Vaccinia virus OPG187, B1 kinase

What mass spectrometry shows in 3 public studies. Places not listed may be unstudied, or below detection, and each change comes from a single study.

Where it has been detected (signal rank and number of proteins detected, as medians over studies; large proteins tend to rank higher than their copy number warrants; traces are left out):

* THP-1 macrophages (Homo sapiens with Vaccinia virus); rank 120 of 7200 (1 study)
* HFFF-TERT fibroblasts (Homo sapiens with Vaccinia virus); rank 780 of 6500 (2 studies, 510 to 1000)

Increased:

* human HFFF-TERT fibroblasts | vaccinia virus 4 h vs 18 h mock | 3.7× (n=3)
* human HFFF-TERT fibroblasts | vaccinia virus 6 h vs 18 h mock | 7× (n=3)
* human HFFF-TERT fibroblasts | vaccinia virus 8 h vs 18 h mock | 9.2× (n=3)
* human HFFF-TERT fibroblasts | vaccinia virus 12 h vs 18 h mock | 12× (n=3); this study has 2 more such comparisons
* human HFFF-TERT telomerase-immortalised foreskin fibroblasts | MVA infection (4 h) vs mock-infected | 12× (n=2)
* human HFFF-TERT telomerase-immortalised foreskin fibroblasts | MVA infection (8 h) vs mock-infected | 14× (n=2)
* human HFFF-TERT telomerase-immortalised foreskin fibroblasts | MVA infection (12 h) vs mock-infected | 15× (n=2)
* human HFFF-TERT telomerase-immortalised foreskin fibroblasts | MVA infection (18 h) vs mock-infected | 16× (n=2)
* human HFFF-TERT telomerase-immortalised foreskin fibroblasts | MVA infection with cytosine arabinoside (18 h) vs mock-infected | 20× (n=2)
* human PANC-1 pancreatic carcinoma cells | vvDD-IL15 vaccinia virus infection vs mock | 6.2× (n=4)
* human PANC-1 pancreatic carcinoma cells | vvDD-IL2 vaccinia virus infection vs mock | 6.5× (n=4)
* PMA-differentiated human THP-1 macrophages | MVA infection (4 h) vs mock-infected (4 h) | 130× (n=2)
* PMA-differentiated human THP-1 macrophages | MVA infection (12 h) vs mock-infected (12 h) | 260× (n=2)
* PMA-differentiated human THP-1 macrophages | MVA infection with cytosine arabinoside (12 h) vs mock-infected (12 h) | 260× (n=2)